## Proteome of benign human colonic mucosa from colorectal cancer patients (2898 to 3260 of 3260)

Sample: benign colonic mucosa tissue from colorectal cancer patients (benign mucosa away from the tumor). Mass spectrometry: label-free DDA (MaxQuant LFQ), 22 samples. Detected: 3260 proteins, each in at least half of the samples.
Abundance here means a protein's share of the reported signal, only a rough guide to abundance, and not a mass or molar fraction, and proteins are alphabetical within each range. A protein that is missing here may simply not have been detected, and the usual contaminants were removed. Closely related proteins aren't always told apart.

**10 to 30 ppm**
ACAP2 Arf-GAP with coiled-coil, ANK repeat and PH domain-containing protein 2
ACOT8 Acyl-coenzyme A thioesterase 8
ADPGK ADP-dependent glucokinase
ADPRS ADP-ribosylhydrolase ARH3
AGA N(4)-(beta-N-acetylglucosaminyl)-L-asparaginase
AGO2 Protein argonaute-2
AGPAT5 1-acyl-sn-glycerol-3-phosphate acyltransferase epsilon
ANO10 Anoctamin-10
APOM Apolipoprotein M
ARFGEF2 Brefeldin A-inhibited guanine nucleotide-exchange protein 2
ARHGAP18 Rho GTPase-activating protein 18
ARHGEF10L Rho guanine nucleotide exchange factor 10-like protein
ARL8A ADP-ribosylation factor-like protein 8A
ATG5 Autophagy protein 5
B3GNT6 Acetylgalactosaminyl-O-glycosyl-glycoprotein beta-1,3-N-acetylglucosaminyltransferase
CAP2 Adenylyl cyclase-associated protein 2
CCL15 C-C motif chemokine 15
CDH13 Cadherin-13
CELF2 CUGBP Elav-like family member 2
CENPV Centromere protein V
CHMP1A Charged multivesicular body protein 1a
CLPX ATP-dependent clpX-like chaperone, mitochondrial
CPD Carboxypeptidase D
CYBA Cytochrome b-245 light chain
DCTD Deoxycytidylate deaminase
DERL1 Derlin-1
DIS3 Exosome complex exonuclease RRP44
DOCK7 Dedicator of cytokinesis protein 7
ELMO1 Engulfment and cell motility protein 1
EML1 Echinoderm microtubule-associated protein-like 1
ENPP4 Bis(5'-adenosyl)-triphosphatase ENPP4
FAM107B Protein FAM107B
FUCA2 Plasma alpha-L-fucosidase
GCLM Glutamate--cysteine ligase regulatory subunit
GNG2 Guanine nucleotide-binding protein G(I)/G(S)/G(O) subunit gamma-2
GSK3B Glycogen synthase kinase-3 beta
HINT3 Adenosine 5'-monophosphoramidase HINT3
HNF4A Hepatocyte nuclear factor 4-alpha
HSPA14 Heat shock 70 kDa protein 14
IGHA1 Immunoglobulin heavy constant alpha 1
ILKAP Integrin-linked kinase-associated serine/threonine phosphatase 2C
ITGA5 Integrin alpha-5
ITGB2 Integrin beta
KIAA2013 Uncharacterized protein KIAA2013
LRRC40 Leucine-rich repeat-containing protein 40
LY75 Lymphocyte antigen 75
MAP2K3 Dual specificity mitogen-activated protein kinase kinase 3
MFN2 Mitofusin-2
MIPEP Mitochondrial intermediate peptidase
MOGAT2 2-acylglycerol O-acyltransferase 2
MRPL17 Large ribosomal subunit protein bL17m
MRPL40 Large ribosomal subunit protein mL40
MRPS5 Small ribosomal subunit protein uS5m
MYBBP1A Myb-binding protein 1A
NCF2 Neutrophil cytosol factor 2
NEDD8-MDP1 Magnesium-dependent phosphatase 1
NEK7 Serine/threonine-protein kinase Nek7
NHP2 H/ACA ribonucleoprotein complex subunit 2
PCDH1 Protocadherin-1
PDK3 [Pyruvate dehydrogenase (acetyl-transferring)] kinase isozyme 3, mitochondrial
PDLIM2 PDZ and LIM domain protein 2
PIGS GPI-anchor transamidase component PIGS
PPID Peptidyl-prolyl cis-trans isomerase D
PPP1R14B Protein phosphatase 1 regulatory subunit 14B
PRPF4 U4/U6 small nuclear ribonucleoprotein Prp4
PSAT1 Phosphoserine aminotransferase
PYCR2 Pyrroline-5-carboxylate reductase 2
QNG1 Queuosine 5'-phosphate N-glycosylase/hydrolase
QTRT1 Queuine tRNA-ribosyltransferase catalytic subunit 1
RAB32 Ras-related protein Rab-32
RAB4A Ras-related protein Rab-4A
RGS10 Regulator of G-protein signaling 10
RMDN1 Regulator of microtubule dynamics protein 1
SCO2 Protein SCO2 homolog, mitochondrial
SDC1 Syndecan-1
SELENOH Selenoprotein H
SHPK Sedoheptulokinase
SKIC2 Superkiller complex protein 2
SSH3 Protein phosphatase Slingshot homolog 3
SUN1 SUN domain-containing protein 1
SYNJ2BP Synaptojanin-2-binding protein
TACC2 Transforming acidic coiled-coil-containing protein 2
TATDN1 Deoxyribonuclease TATDN1
TBC1D23 TBC1 domain family member 23
THOC6 THO complex subunit 6
TIA1 Cytotoxic granule associated RNA binding protein TIA1
YAP1 Transcriptional coactivator YAP1

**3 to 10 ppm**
AAMDC Mth938 domain-containing protein
AAMP Angio-associated migratory cell protein
ABCB1 ATP-dependent translocase ABCB1
ABCB7 Iron-sulfur clusters transporter ABCB7, mitochondrial
ABCF3 ATP-binding cassette sub-family F member 3
ACP2 Lysosomal acid phosphatase
ACP6 Lysophosphatidic acid phosphatase type 6
ACYP1 Acylphosphatase-1
ADAP1 Arf-GAP with dual PH domain-containing protein 1
ADI1 Acireductone dioxygenase
AEBP1 Adipocyte enhancer-binding protein 1
AKAP8 A-kinase anchor protein 8
ALOX15 Polyunsaturated fatty acid lipoxygenase ALOX15
ALOX5AP Arachidonate 5-lipoxygenase-activating protein
AMACR Alpha-methylacyl-CoA racemase
AMPD2 AMP deaminase 2
ANK2 Ankyrin-2
ANKS4B Ankyrin repeat and SAM domain-containing protein 4B
APIP Methylthioribulose-1-phosphate dehydratase
ARHGAP44 Rho GTPase-activating protein 44
ARMCX3 Armadillo repeat-containing X-linked protein 3
ASRGL1 Isoaspartyl peptidase/L-asparaginase
ATP6V1F V-type proton ATPase subunit F
ATXN10 Ataxin-10
AUH Methylglutaconyl-CoA hydratase, mitochondrial
AVL9 Late secretory pathway protein AVL9 homolog
B3GALT5 Beta-1,3-galactosyltransferase 5
B3GNT7 UDP-GlcNAc:betaGal beta-1,3-N-acetylglucosaminyltransferase 7
B4DHM5 Phosphoglycerate kinase
B4DM08 Cytochrome c oxidase assembly factor 6 homolog
BCAS2 Pre-mRNA-splicing factor SPF27
BCCIP BRCA2 and CDKN1A-interacting protein
BCKDK Branched-chain alpha-ketoacid dehydrogenase kinase
BRD4 Bromodomain-containing protein 4
BTD Biotinidase
BUD31 Protein BUD31 homolog
C12orf57 Protein C10
CALML4 Calmodulin-like protein 4
CAMK1D Calcium/calmodulin-dependent protein kinase type 1D
CD109 CD109 antigen
CD38 ADP-ribosyl cyclase/cyclic ADP-ribose hydrolase 1
CDC42EP4 Cdc42 effector protein 4
CHMP2B Charged multivesicular body protein 2b
CHMP3 Charged multivesicular body protein 3
CHMP6 Charged multivesicular body protein 6
CHST5 Carbohydrate sulfotransferase 5
CLIP1 CAP-Gly domain-containing linker protein 1
CLPB Mitochondrial disaggregase
COA6 Cytochrome c oxidase assembly factor 6 homolog
COG5 Conserved oligomeric Golgi complex subunit 5
COMMD3 COMM domain-containing protein 3
COMMD6 COMM domain-containing protein 6
COPS7A COP9 signalosome complex subunit 7a
CORO2A Coronin-2A
COX15 Heme A synthase COX15
CPQ Carboxypeptidase Q
CREB1 Cyclic AMP-responsive element-binding protein 1
CRYBG1 Beta/gamma crystallin domain-containing protein 1
CSNK2A2 Casein kinase II subunit alpha'
CSTF1 Cleavage stimulation factor subunit 1
CUL4B Cullin-4B
CYP20A1 Cytochrome P450 20A1
CYSTM1 Cysteine-rich and transmembrane domain-containing protein 1
DCUN1D1 DCN1-like protein 1
DGAT1 Diacylglycerol O-acyltransferase 1
DHCR7 7-dehydrocholesterol reductase
DNAJC7 DnaJ homolog subfamily C member 7
DPM3 Dolichol-phosphate mannosyltransferase subunit 3
DPP9 Dipeptidyl peptidase 9
DRG2 Developmentally-regulated GTP-binding protein 2
DTD1 D-aminoacyl-tRNA deacylase 1
DTX3L E3 ubiquitin-protein ligase DTX3L
DUSP23 Dual specificity protein phosphatase 23
EBNA1BP2 Probable rRNA-processing protein EBP2
ECHDC3 Enoyl-CoA hydratase domain-containing protein 3, mitochondrial
EMC7 Endoplasmic reticulum membrane protein complex subunit 7
EMG1 Ribosomal RNA small subunit methyltransferase NEP1
ENOSF1 Mitochondrial enolase superfamily member 1
EPHB2 Ephrin type-B receptor 2
ERBIN Erbin
ERLEC1 Endoplasmic reticulum lectin 1
EVL Ena/VASP-like protein
EXOC3 Exocyst complex component 3
EXOC8 Exocyst complex component 8
FAM50A Protein FAM50A
FAM98A Protein FAM98A
FHL3 Four and a half LIM domains protein 3
FITM2 Acyl-coenzyme A diphosphatase FITM2
FKBP10 Peptidyl-prolyl cis-trans isomerase FKBP10
FKBP15 FK506-binding protein 15
FLAD1 FAD synthase
FOCAD Focadhesin
FUNDC2 FUN14 domain-containing protein 2
FXN Frataxin, mitochondrial
GAR1 H/ACA ribonucleoprotein complex subunit 1
GCHFR GTP cyclohydrolase 1 feedback regulatory protein
GDA Guanine deaminase
GFM2 Ribosome-releasing factor 2, mitochondrial
GIT2 ARF GTPase-activating protein GIT2
GRIPAP1 GRIP1-associated protein 1
GRK2 Beta-adrenergic receptor kinase 1
GRWD1 Glutamate-rich WD repeat-containing protein 1
GTF2F1 General transcription factor IIF subunit 1
GTPBP1 GTP-binding protein 1
HDGFL3 Hepatoma-derived growth factor-related protein 3
HEATR1 HEAT repeat-containing protein 1
HSPB8 Heat shock protein beta-8
HSPBP1 Hsp70-binding protein 1
IGFALS Insulin-like growth factor-binding protein complex acid labile subunit
IGKV3-11/IGKV3D-11 Immunoglobulin kappa variable 3-11
ISG15 Ubiquitin-like protein ISG15
ISG20 Interferon-stimulated gene 20 kDa protein
ITCH E3 ubiquitin-protein ligase Itchy homolog
ITGA7 Integrin alpha-7
KDM1A Lysine-specific histone demethylase 1A
KDSR 3-ketodihydrosphingosine reductase
LRRC57 Leucine-rich repeat-containing protein 57
LYPLAL1 Lysophospholipase-like protein 1
LZTFL1 Leucine zipper transcription factor-like protein 1
MAN2C1 Alpha-mannosidase 2C1
MAP1B Microtubule-associated protein 1B
MGMT Methylated-DNA--protein-cysteine methyltransferase
MIA2 Melanoma inhibitory activity protein 2
MIEN1 Migration and invasion enhancer 1
MINPP1 Multiple inositol polyphosphate phosphatase 1
MLYCD Malonyl-CoA decarboxylase, mitochondrial
MNDA Myeloid cell nuclear differentiation antigen
MPDU1 Mannose-P-dolichol utilization defect 1 protein
MRC2 C-type mannose receptor 2
MRPL22 Large ribosomal subunit protein uL22m
MRPL23 Large ribosomal subunit protein uL23m
MRPL28 Large ribosomal subunit protein bL28m
MRPL48 Large ribosomal subunit protein mL48
MRPS11 Small ribosomal subunit protein uS11m
MRPS25 Small ribosomal subunit protein mS25
MRPS26 Small ribosomal subunit protein mS26
MRPS28 Small ribosomal subunit protein bS1m
MRRF Ribosome-recycling factor, mitochondrial
MSI2 RNA-binding protein Musashi homolog 2
MSRA Mitochondrial peptide methionine sulfoxide reductase
MSRB2 Methionine-R-sulfoxide reductase B2, mitochondrial
MTHFS 5-formyltetrahydrofolate cyclo-ligase
MVK Mevalonate kinase
MX1 Interferon-induced GTP-binding protein Mx1
MXRA7 Matrix-remodeling-associated protein 7
NAGLU Alpha-N-acetylglucosaminidase
NBEAL2 Neurobeachin-like protein 2
NCK1 SH2/SH3 adapter protein NCK1
NCOA5 Nuclear receptor coactivator 5
NDUFAF4 NADH dehydrogenase [ubiquinone] 1 alpha subcomplex assembly factor 4
NDUFB2 NADH dehydrogenase [ubiquinone] 1 beta subcomplex subunit 2, mitochondrial
NECAP1 Adaptin ear-binding coat-associated protein 1
NMNAT1 Nicotinamide/nicotinic acid mononucleotide adenylyltransferase 1
NNMT Nicotinamide N-methyltransferase
NPM3 Nucleoplasmin-3
NRDC Nardilysin
NSDHL Sterol-4-alpha-carboxylate 3-dehydrogenase, decarboxylating
NUP35 Nucleoporin NUP35
NUP37 Nucleoporin Nup37
NUP54 Nucleoporin p54
NUP85 Nuclear pore complex protein Nup85
OAS3 2'-5'-oligoadenylate synthase 3
OCLN Occludin
OGA Protein O-GlcNAcase
OLFML3 Olfactomedin-like protein 3
OPTN Optineurin
P2RX4 P2X purinoceptor 4
P4HA1 Prolyl 4-hydroxylase subunit alpha-1
PALM2AKAP2 PALM2-AKAP2 fusion protein
PANK4 4'-phosphopantetheine phosphatase
PARP14 Protein mono-ADP-ribosyltransferase PARP14
PBXIP1 Pre-B-cell leukemia transcription factor-interacting protein 1
PDCD11 Protein RRP5 homolog
PDK1 [Pyruvate dehydrogenase (acetyl-transferring)] kinase isozyme 1, mitochondrial
PDP1 [Pyruvate dehydrogenase [acetyl-transferring]]-phosphatase 1, mitochondrial
PDPR Pyruvate dehydrogenase phosphatase regulatory subunit, mitochondrial
PEX14 Peroxisomal membrane protein PEX14
PIGT GPI-anchor transamidase component PIGT
PIGU GPI-anchor transamidase component PIGU
PKN2 Serine/threonine-protein kinase N2
PLIN4 Perilipin-4
PLOD2 Procollagen-lysine,2-oxoglutarate 5-dioxygenase 2
PLSCR1 Phospholipid scramblase 1
POLR2G DNA-directed RNA polymerase II subunit RPB7
PPIC Peptidyl-prolyl cis-trans isomerase C
PPP1R12B Protein phosphatase 1 regulatory subunit 12B
PPP2R5A Serine/threonine-protein phosphatase 2A 56 kDa regulatory subunit alpha isoform
PPP6R3 Serine/threonine-protein phosphatase 6 regulatory subunit 3
PRCC Proline-rich protein PRCC
PRKG1 cGMP-dependent protein kinase 1
PROCR Endothelial protein C receptor
PRP4K Serine/threonine-protein kinase PRP4 homolog
PRTN3 Myeloblastin
PTGIS Prostacyclin synthase
PTGR3 Prostaglandin reductase 3
PTK2 Focal adhesion kinase 1
PTPRK Receptor-type tyrosine-protein phosphatase kappa
PTTG1IP Pituitary tumor-transforming gene 1 protein-interacting protein
PWP1 Periodic tryptophan protein 1 homolog
PYCR3 Pyrroline-5-carboxylate reductase 3
RAB13 Ras-related protein Rab-13
RAB23 Ras-related protein Rab-23
RAB3GAP1 Rab3 GTPase-activating protein catalytic subunit
RABGAP1 Rab GTPase-activating protein 1
RBM17 Splicing factor 45
RBM27 RNA-binding protein 27
RBPMS RNA-binding protein with multiple splicing
RDH14 Retinol dehydrogenase 14
RETREG3 Reticulophagy regulator 3
RHEB GTP-binding protein Rheb
RNASE4 Ribonuclease 4
RNF114 E3 ubiquitin-protein ligase RNF114
RP2 Protein XRP2
RRAGA/RRAGB Ras-related GTP-binding protein A
RRAGC/RRAGD Ras-related GTP-binding protein C
SCG2 Secretogranin-2
SDHD Succinate dehydrogenase [ubiquinone] cytochrome b small subunit, mitochondrial
SDR39U1 Epimerase family protein SDR39U1
SEH1L Nucleoporin SEH1
SF3B6 Splicing factor 3B subunit 6
SGCD Delta-sarcoglycan
SIGIRR Single Ig IL-1-related receptor
SIN3A Paired amphipathic helix protein Sin3a
SLTM SAFB-like transcription modulator
SMAD2 Mothers against decapentaplegic homolog 2
SMAD4 Mothers against decapentaplegic homolog 4
SMARCE1 SWI/SNF-related matrix-associated actin-dependent regulator of chromatin subfamily E member 1
SNX27 Sorting nexin-27
SPTLC2 Serine palmitoyltransferase 2
SRSF5 Serine/arginine-rich splicing factor 5
STAG2 Cohesin subunit SA-2
STAM Signal transducing adapter molecule 1
STAMBP STAM-binding protein
STAT2 Signal transducer and activator of transcription
STK38 Serine/threonine-protein kinase 38
STUB1 E3 ubiquitin-protein ligase CHIP
SVIL Supervillin
TAOK3 Serine/threonine-protein kinase TAO3
TCEAL3/TCEAL6/TCEAL5 Transcription elongation factor A protein-like 3
TEX264 Testis-expressed protein 264
TIMM10 Mitochondrial import inner membrane translocase subunit Tim10
TIMM8B Mitochondrial import inner membrane translocase subunit Tim8 B
TIMP1 Metalloproteinase inhibitor 1
TMEM167A Protein kish-A
TMEM214 Transmembrane protein 214
TMLHE Trimethyllysine dioxygenase, mitochondrial
TMX2 Thioredoxin-related transmembrane protein 2
TMX3 Protein disulfide-isomerase TMX3
TNPO2 Transportin-2
TRAPPC3 Trafficking protein particle complex subunit 3
TRIM2 Tripartite motif-containing protein 2
TRIP6 Thyroid receptor-interacting protein 6
TRIR Telomerase RNA component interacting RNase
TRMT112 Multifunctional methyltransferase subunit TRM112-like protein
TSPAN15 Tetraspanin-15
UBE2J1 Ubiquitin-conjugating enzyme E2 J1
UBE2L6 Ubiquitin/ISG15-conjugating enzyme E2 L6
UBE2Z Ubiquitin-conjugating enzyme E2 Z
UBLCP1 Ubiquitin-like domain-containing CTD phosphatase 1
UBQLN2 Ubiquilin-2
VPS26B Vacuolar protein sorting-associated protein 26B
VPS45 Vacuolar protein sorting-associated protein 45
VSIG2 V-set and immunoglobulin domain-containing protein 2
WBP2 WW domain-binding protein 2
WDR12 Ribosome biogenesis protein WDR12
XYLB Xylulose kinase
YBX3 Y-box-binding protein 3
YTHDF2 YTH domain-containing family protein 2
ZNF326 DBIRD complex subunit ZNF326

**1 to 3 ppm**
BAG2 BAG family molecular chaperone regulator 2
ITGAM Integrin alpha-M
MSRB3 Methionine-R-sulfoxide reductase B3
P3H1 Prolyl 3-hydroxylase 1
PLIN1 Perilipin-1
PLOD1 Procollagen-lysine,2-oxoglutarate 5-dioxygenase 1
PXDN Peroxidasin homolog